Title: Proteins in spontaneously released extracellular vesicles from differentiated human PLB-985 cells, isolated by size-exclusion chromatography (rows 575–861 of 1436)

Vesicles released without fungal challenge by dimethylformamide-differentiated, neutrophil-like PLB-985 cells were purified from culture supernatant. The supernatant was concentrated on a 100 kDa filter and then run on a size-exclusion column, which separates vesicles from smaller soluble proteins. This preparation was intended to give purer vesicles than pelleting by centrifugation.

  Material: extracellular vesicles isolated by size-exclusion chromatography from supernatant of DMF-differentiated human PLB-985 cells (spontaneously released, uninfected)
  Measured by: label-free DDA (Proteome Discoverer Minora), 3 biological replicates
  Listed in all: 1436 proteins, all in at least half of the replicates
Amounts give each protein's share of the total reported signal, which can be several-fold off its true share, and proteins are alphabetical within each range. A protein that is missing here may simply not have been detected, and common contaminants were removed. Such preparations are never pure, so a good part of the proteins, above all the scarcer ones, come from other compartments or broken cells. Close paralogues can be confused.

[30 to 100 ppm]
gene_name	name	annotated_in
ACP3	Prostatic acid phosphatase	secreted and cell membrane
ACTR1A	Alpha-centractin	cytoplasm and cytoskeleton
ADH5	Alcohol dehydrogenase class-3	cytoplasm
AHCYL1	S-adenosylhomocysteine hydrolase-like protein 1	endoplasmic reticulum and cytoplasm
AKR7A2	Aflatoxin B1 aldehyde reductase member 2	mitochondrion and Golgi
ALCAM	CD166 antigen	cell membrane and cell projection
ANKRD44	Serine/threonine-protein phosphatase 6 regulatory ankyrin repeat subunit B	
ANO6	Anoctamin-6	cell membrane
ANP32B	Acidic leucine-rich nuclear phosphoprotein 32 family member B	nucleus and cytoplasm
ANTXR2	Anthrax toxin receptor 2	cell membrane and endoplasmic reticulum
ANXA3	Annexin A3	
AP1B1	AP-1 complex subunit beta-1	Golgi and cytoplasmic vesicle
AP2A1	AP-2 complex subunit alpha-1	cell membrane and membrane
AP2B1	AP-2 complex subunit beta	cell membrane and membrane
ARF4	ADP-ribosylation factor 4	Golgi and membrane
ARF5	ADP-ribosylation factor 5	Golgi and cytoplasm
ARHGAP45	Rho GTPase-activating protein 45	cytoplasm and cell projection
ARL6IP5	PRA1 family protein 3	endoplasmic reticulum and cell membrane
ASAH1	Acid ceramidase	
ATP11A	Phospholipid-transporting ATPase	
ATP2B1	Plasma membrane calcium-transporting ATPase 1	cell membrane and basolateral cell membrane
BPI	Bactericidal permeability-increasing protein	secreted and cytoplasmic granule membrane
BROX	BRO1 domain-containing protein BROX	nucleus
BUB3	Mitotic checkpoint protein BUB3	nucleus and chromosome
C4BPA	C4b-binding protein alpha chain	secreted
CACYBP	Calcyclin-binding protein	nucleus and cytoplasm
CAPN1	Calpain-1 catalytic subunit	cytoplasm and cell membrane
CD300LF	CMRF35-like molecule 1	
CD46	Membrane cofactor protein	cytoplasmic vesicle and secretory vesicle
CD86	T-lymphocyte activation antigen CD86	cell membrane
CHMP4A	Charged multivesicular body protein 4a	cytoplasmic vesicle membrane and late endosome membrane
CKMT1A	Creatine kinase U-type, mitochondrial	mitochondrion
CMTM6	CKLF-like MARVEL transmembrane domain-containing protein 6	cell membrane and early endosome membrane
CNN2	Calponin	
COLGALT1	Procollagen galactosyltransferase 1	endoplasmic reticulum
COPB2	Coatomer subunit beta'	
COPG1	Coatomer subunit gamma-1	cytoplasm and Golgi
CPNE2	Copine-2	cytoplasm and nucleus
CPPED1	Serine/threonine-protein phosphatase CPPED1	cytoplasm
CSK	Tyrosine-protein kinase CSK	cytoplasm and cell membrane
CSTB	Cystatin-B	cytoplasm and nucleus
CTDSP1	Protein-serine/threonine phosphatase	
CTSS	Cathepsin S	lysosome and secreted
CYBRD1	Plasma membrane ascorbate-dependent reductase CYBRD1	cell membrane and apical cell membrane
DBNL	Drebrin-like protein	cytoplasm and cytoskeleton
DCXR	L-xylulose reductase	
DDB1	DNA damage-binding protein 1	cytoplasm and nucleus
DDOST	Dolichyl-diphosphooligosaccharide--protein glycosyltransferase 48 kDa subunit	endoplasmic reticulum
DDX39B	Spliceosome RNA helicase DDX39B	nucleus and cytoplasm
DNAJB11	DnaJ homolog subfamily B member 11	endoplasmic reticulum
DNAJC3	DnaJ homolog subfamily C member 3	endoplasmic reticulum
DOCK2	Dedicator of cytokinesis protein 2	endomembrane system and cytoplasm
EBP	3-beta-hydroxysteroid-Delta(8),Delta(7)-isomerase	endoplasmic reticulum and nucleus
EEA1	Early endosome antigen 1	cytoplasm and early endosome membrane
EFTUD2	116 kDa U5 small nuclear ribonucleoprotein component	nucleus
EIF2S1	Eukaryotic translation initiation factor 2 subunit 1	cytoplasm and stress granule
EIF2S3	Eukaryotic translation initiation factor 2 subunit 3	cytoplasm and cytosol
EIF3A	Eukaryotic translation initiation factor 3 subunit A	cytoplasm
EIF3E	Eukaryotic translation initiation factor 3 subunit E	
EIF3L	Eukaryotic translation initiation factor 3 subunit L	cytoplasm
EIF4A1	Eukaryotic initiation factor 4A-I	cytoplasm and perinuclear region
EIF4A3	Eukaryotic initiation factor 4A-III	nucleus and cytoplasm
EIF5A	Eukaryotic translation initiation factor 5A	
EIF5B	Eukaryotic translation initiation factor 5B	cytoplasm
EIF6	Eukaryotic translation initiation factor 6	cytoplasm and nucleus
ENG	Endoglin	cell membrane
ERH	Enhancer of rudimentary homolog	nucleus
ERO1A	ERO1-like protein alpha	endoplasmic reticulum and Golgi
FAH	Fumarylacetoacetase	
FARSB	Phenylalanine--tRNA ligase beta subunit	cytoplasm
FH	Fumarate hydratase, mitochondrial	mitochondrion and cytoplasm
FLOT2	Flotillin-2	cell membrane and membrane
GART	Trifunctional purine biosynthetic protein adenosine-3	
GMFG	Glia maturation factor gamma	
GNB4	Guanine nucleotide-binding protein subunit beta-4	
GNS	N-acetylglucosamine-6-sulfatase	lysosome
GOLGA7	Golgin subfamily A member 7	Golgi
GPX1	Glutathione peroxidase	
GYG1	Glycogenin-1	cytoplasm and nucleus
H1-10	Histone H1.10	nucleus and chromosome
H3C1	Histone H3.1	nucleus and chromosome
HADHB	Trifunctional enzyme subunit beta, mitochondrial	mitochondrion and endoplasmic reticulum
HARS1	Histidine--tRNA ligase, cytoplasmic	
HDGF	Hepatoma-derived growth factor	nucleus and cytoplasm
HNRNPAB	Heterogeneous nuclear ribonucleoprotein A/B	
HNRNPF	Heterogeneous nuclear ribonucleoprotein F	nucleus and nucleoplasm
HNRNPL	Heterogeneous nuclear ribonucleoprotein L	nucleus and nucleoplasm
HNRNPUL1	Heterogeneous nuclear ribonucleoprotein U-like protein 1	
ICAM1	Intercellular adhesion molecule 1	membrane
ILF2	Interleukin enhancer-binding factor 2	
IPO5	Importin-5	cytoplasm and nucleus
KARS1	Lysine--tRNA ligase	cytoplasm and cytosol
KHDRBS1	KH domain-containing, RNA-binding, signal transduction-associated protein 1	nucleus and cytoplasm
KIF5B	Kinesin-1 heavy chain	cytoplasm and cytoskeleton
LAIR1	Leukocyte-associated immunoglobulin-like receptor 1	
LAMTOR1	Ragulator complex protein LAMTOR1	lysosome and late endosome membrane
LAMTOR4	Late endosomal/lysosomal adaptor and MAPK and MTOR activator 4	
LAT2	Linker for activation of T-cells family member 2	cell membrane
LILRB2	Leukocyte immunoglobulin-like receptor subfamily B member 2	cell membrane
LPCAT2	Lysophosphatidylcholine acyltransferase 2	endoplasmic reticulum and Golgi
LRR	Leucine-rich repeat-containing protein 57	
LSM6	U6 snRNA-associated Sm-like protein LSm6	cytoplasm and nucleus
LSS	Lanosterol synthase	endoplasmic reticulum
LYPLA1	Acyl-protein thioesterase 1	
MANBA	Beta-mannosidase	lysosome
MANF	Mesencephalic astrocyte-derived neurotrophic factor	secreted and endoplasmic reticulum
MAPK1	Mitogen-activated protein kinase 1	cytoplasm and cytoskeleton
MAPRE1	Microtubule-associated protein RP/EB family member 1	cytoplasm and cytoskeleton
MAT2A	S-adenosylmethionine synthase isoform type-2	
MAT2B	Methionine adenosyltransferase 2 subunit beta	
MCM7	DNA replication licensing factor MCM7	nucleus and chromosome
MESD	LRP chaperone MESD	endoplasmic reticulum
MINK1	Misshapen-like kinase 1	cytoplasm and postsynaptic density
MOB1B	MOB kinase activator 1B	cytoplasm and nucleus
MTDH	Protein LYRIC	endoplasmic reticulum and nucleus
MYDGF	Myeloid-derived growth factor	secreted and endoplasmic reticulum
NADSYN1	Glutamine-dependent NAD(+) synthetase	
NAGA	Alpha-N-acetylgalactosaminidase	lysosome
NAGK	N-acetyl-D-glucosamine kinase	
NAP1L1	Nucleosome assembly protein 1-like 1	
NAPA	Alpha-soluble NSF attachment protein	cell membrane
NAPRT	Nicotinate phosphoribosyltransferase	cytoplasm and cytosol
NARS1	Asparagine--tRNA ligase, cytoplasmic	cytoplasm
NCSTN	Nicastrin	membrane and cytoplasmic vesicle membrane
NME3	Nucleoside diphosphate kinase 3	mitochondrion and cytoplasm
NT5C2	Cytosolic purine 5'-nucleotidase	
NUTF2	Nuclear transport factor 2	cytoplasm and cytosol
OTUB1	Ubiquitin thioesterase	
PADI4	Protein-arginine deiminase type-4	cytoplasm and nucleus
PCBP1	Poly(rC)-binding protein 1	nucleus and cytoplasm
PCMT1	Protein-L-isoaspartate(D-aspartate) O-methyltransferase	cytoplasm and cytosol
PEDS1-UBE2V1	HCG2044781	
PEPD	Xaa-Pro dipeptidase	
PFKL	ATP-dependent 6-phosphofructokinase, liver type	cytoplasm
PLCB2	1-phosphatidylinositol 4,5-bisphosphate phosphodiesterase beta-2	
PLEK	Pleckstrin	
PPA1	Inorganic pyrophosphatase	cytoplasm
PPIH	Peptidyl-prolyl cis-trans isomerase H	nucleus and cytoplasm
PPP1CA	Serine/threonine-protein phosphatase PP1-alpha catalytic subunit	cytoplasm and nucleus
PPP2CB	Serine/threonine-protein phosphatase 2A catalytic subunit beta isoform	cytoplasm and nucleus
PPP2R5A	Serine/threonine-protein phosphatase 2A 56 kDa regulatory subunit alpha isoform	cytoplasm and nucleus
PRAM1	PML-RARA-regulated adapter molecule 1	
PRCP	Lysosomal Pro-X carboxypeptidase	lysosome
PRDX4	Peroxiredoxin-4	cytoplasm and endoplasmic reticulum
PRKAR2A	cAMP-dependent protein kinase type II-alpha regulatory subunit	cytoplasm and cell membrane
PRKCB	Protein kinase C beta type	cytoplasm and nucleus
PRKCD	Protein kinase C delta type	cytoplasm and perinuclear region
PRMT1	Protein arginine N-methyltransferase 1	
PRMT5	Protein arginine N-methyltransferase 5	cytoplasm and nucleus
PRPF8	Pre-mRNA-processing-splicing factor 8	nucleus
PSMB9	Proteasome subunit beta	
PSMC3	26S proteasome regulatory subunit 6A	cytoplasm and nucleus
PSMC4	26S proteasome regulatory subunit 6B	cytoplasm and nucleus
PSMD13	26S proteasome non-ATPase regulatory subunit 13	
PSMD3	26S proteasome non-ATPase regulatory subunit 3	
PSMD6	26S proteasome non-ATPase regulatory subunit 6	
PSME1	Proteasome activator complex subunit 1	
PSTPIP1	Proline-serine-threonine phosphatase-interacting protein 1	
PTBP1	Polypyrimidine tract-binding protein 1	
PTGFRN	Prostaglandin F2 receptor negative regulator	endoplasmic reticulum and Golgi
PTPRA	Receptor-type tyrosine-protein phosphatase alpha	cell membrane and cell junction
PTPRCAP	Protein tyrosine phosphatase receptor type C-associated protein	membrane
PYCARD	Apoptosis-associated speck-like protein containing a CARD	cytoplasm and inflammasome
RAB1B	Ras-related protein Rab-1B	cytoplasm and membrane
RAB21	Ras-related protein Rab-21	endoplasmic reticulum and Golgi
RAB2A	Ras-related protein Rab-2A	endoplasmic reticulum and melanosome
RAB3D	Ras-related protein Rab-3D	cell membrane
RALA	Ras-related protein Ral-A	cell membrane and cleavage furrow
RBBP4	Histone-binding protein RBBP4	nucleus and chromosome
RBMX	RNA-binding motif protein, X chromosome	
RCC2	Protein RCC2	nucleus and nucleolus
RHOF	Rho-related GTP-binding protein RhoF	cell membrane and cytoplasm
RNASET2	Ribonuclease T2	
RNH1	Ribonuclease inhibitor	cytoplasm and nucleus
ROCK1	Rho-associated protein kinase 1	cytoplasm and cytoskeleton
RPL23	Large ribosomal subunit protein uL14	cytoplasm
RPL35	Large ribosomal subunit protein uL29	cytoplasm
RPL36A	60S ribosomal protein L36a	
RPS12	Small ribosomal subunit protein eS12	cytoplasm and nucleus
RPS15A	40S ribosomal protein S15a	
RPS17	40S ribosomal protein S17	
RPS19	Small ribosomal subunit protein eS19	cytoplasm and nucleus
RPS24	40S ribosomal protein S24	
SACM1L	Phosphatidylinositol-3-phosphatase SAC1	
SEPTIN11	Septin	
SEPTIN7	Septin	
SF3B3	Splicing factor 3B subunit 3	nucleus
SH3BGRL3	SH3 domain-binding glutamic acid-rich-like protein 3	
SIGLEC9	Sialic acid-binding Ig-like lectin 9	membrane
SIRPB1	Signal-regulatory protein beta-1	cell membrane
SLC1A4	Neutral amino acid transporter A	membrane and melanosome
SLC25A1	Tricarboxylate transport protein, mitochondrial	mitochondrion
SLC2A5	Solute carrier family 2, facilitated glucose transporter member 5	apical cell membrane and cell membrane
SLC44A2	Choline transporter-like protein 2	cell membrane and mitochondrion
SLC7A5	Large neutral amino acids transporter small subunit 1	apical cell membrane and cell membrane
SLK	STE20-like serine/threonine-protein kinase	cytoplasm
SND1	Staphylococcal nuclease domain-containing protein 1	cytoplasm and nucleus
SNRNP70	U1 small nuclear ribonucleoprotein 70 kDa	nucleus and nucleoplasm
SNRPB	Small nuclear ribonucleoprotein-associated proteins B and B'	cytoplasm and cytosol
SNRPD1	Small nuclear ribonucleoprotein Sm D1	cytoplasm and cytosol
SNRPD3	Small nuclear ribonucleoprotein Sm D3	cytoplasm and cytosol
SNRPG	Small nuclear ribonucleoprotein G	
SQOR	Sulfide:quinone oxidoreductase, mitochondrial	mitochondrion
SRGAP2	SLIT-ROBO Rho GTPase-activating protein 2	cell membrane and cell projection
SRP14	Signal recognition particle 14 kDa protein	cytoplasm
SRP9	Signal recognition particle 9 kDa protein	cytoplasm
SRSF1	Serine/arginine-rich splicing factor 1	
SRSF3	Serine/arginine-rich-splicing factor 3	
SRSF7	Serine/arginine-rich splicing factor 7	nucleus and cytoplasm
ST13P4	Putative protein FAM10A4	cytoplasm
STMN1	Stathmin	cytoplasm and cytoskeleton
STX11	Syntaxin-11	membrane and Golgi
STX7	Syntaxin-7	early endosome membrane
STXBP2	Syntaxin-binding protein 2	
SYPL1	Synaptophysin-like protein 1	cytoplasmic vesicle membrane and melanosome
TM9SF2	Transmembrane 9 superfamily member 2	endosome membrane and Golgi
TMBIM1	Protein lifeguard 3	
TMED2	Transmembrane emp24 domain-containing protein 2	cytoplasmic vesicle membrane and cytoplasmic vesicle
TMED9	Transmembrane emp24 domain-containing protein 9	endoplasmic reticulum and Golgi
TMOD3	Tropomodulin-3	cytoplasm and cytoskeleton
TPP1	Tripeptidyl-peptidase 1	lysosome and melanosome
TPT1	Translationally-controlled tumor protein	
TRIM25	E3 ubiquitin/ISG15 ligase TRIM25	cytoplasm and stress granule
TSNAX	Translin-associated protein X	cytoplasm and perinuclear region
TUBA4A	Tubulin alpha-4A chain	cytoplasm and cytoskeleton
TUFM	Elongation factor Tu, mitochondrial	mitochondrion
TWF2	Twinfilin-2	
TXNDC5	Thioredoxin domain-containing protein 5	endoplasmic reticulum
TXNIP	Thioredoxin-interacting protein	cytoplasm and nucleus
UBE2M	NEDD8-conjugating enzyme Ubc12	
UGGT1	UDP-glucose:glycoprotein glucosyltransferase 1	endoplasmic reticulum
UPF1	Regulator of nonsense transcripts 1	cytoplasm and p-body
UQCRC2	Cytochrome b-c1 complex subunit 2, mitochondrial	mitochondrion
VAPA	Vesicle-associated membrane protein-associated protein A	endoplasmic reticulum and cell membrane
VARS1	Valine--tRNA ligase	
VBP1	Prefoldin subunit 3	cytoplasm and nucleus
VDAC1	Non-selective voltage-gated ion channel VDAC1	mitochondrion and cell membrane
VNN2	Pantetheine hydrolase VNN2	cell membrane
VPS37B	Vacuolar protein sorting-associated protein 37B	late endosome membrane
VTA1	Chromosome 6 open reading frame 55, isoform CRA_b	
XPNPEP1	Xaa-Pro aminopeptidase 1	cytoplasm and cytosol
XPO1	Exportin-1	
YARS1	Tyrosine--tRNA ligase, cytoplasmic	cytoplasm and nucleus
ZYX	Zyxin	

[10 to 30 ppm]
symbol	protein	annotated_in
AGTRAP	Type-1 angiotensin II receptor-associated protein	endoplasmic reticulum and Golgi
AP2S1	AP complex subunit sigma	
APOBR	Apolipoprotein B receptor	
APRT	Adenine phosphoribosyltransferase	cytoplasm
ARRB1	Beta-arrestin-1	cytoplasm and nucleus
ATP6V1G1	V-type proton ATPase subunit G 1	apical cell membrane
CAPNS1	Calpain small subunit 1	cytoplasm and cell membrane
DDAH2	Putative hydrolase DDAH2	cytoplasm and mitochondrion
DDX3X	ATP-dependent RNA helicase DDX3X	cell membrane and nucleus
DHRS7	Dehydrogenase/reductase SDR family member 7	endoplasmic reticulum
DNAJA1	DnaJ homolog subfamily A member 1	membrane and cytoplasm
DOCK8	Dedicator of cytokinesis protein 8	cytoplasm and cell membrane
EEF1B2	Elongation factor 1-beta	
ESYT1	Extended synaptotagmin-1	endoplasmic reticulum and cell membrane
GALK1	Galactokinase	
H3C15	Histone H3.2	nucleus and chromosome
HADHA	Enoyl-CoA hydratase	
HLA-C	HLA class I histocompatibility antigen, C alpha chain	cell membrane and endoplasmic reticulum
HNRNPD	Heterogeneous nuclear ribonucleoprotein D0	
HPRT1	Hypoxanthine-guanine phosphoribosyltransferase	cytoplasm
LASP1	LIM and SH3 domain protein 1	cytoplasm and cell cortex
NACA	Nascent polypeptide-associated complex subunit alpha	
NAP1L4	Nucleosome assembly protein 1-like 4	nucleus and cytoplasm
NINJ1	Ninjurin-1	cell membrane and synaptic cell membrane
NOP56	Nucleolar protein 56	
PLAUR	Urokinase plasminogen activator surface receptor	cell membrane and cell projection
PLEKHO2	Pleckstrin homology domain-containing family O member 2	
PLIN3	Perilipin-3	lipid droplet and endosome membrane
PPP3CA	Protein phosphatase 3 catalytic subunit alpha	cytoplasm and cell membrane
PREP	Prolyl endopeptidase	cytoplasm
PRPF19	Pre-mRNA-processing factor 19	nucleus and nucleoplasm
PSMC2	26S proteasome regulatory subunit 7	cytoplasm
QDPR	Dihydropteridine reductase	
RPL22	Large ribosomal subunit protein eL22	cytoplasm
RPS15	40S ribosomal protein S15	
SH3BGRL	Adapter SH3BGRL	cytoplasm and cytosol
SLCO4C1	Solute carrier organic anion transporter family member 4C1	basolateral cell membrane
SNU13	Ribonucloprotein	
SRSF2	Serine/arginine-rich splicing factor 2	
SUPT16H	FACT complex subunit SPT16	nucleus and chromosome
SYNCRIP	Heterogeneous nuclear ribonucleoprotein Q	
TPD52L2	Tumor protein D54	
VPS29	Vacuolar protein sorting-associated protein 29	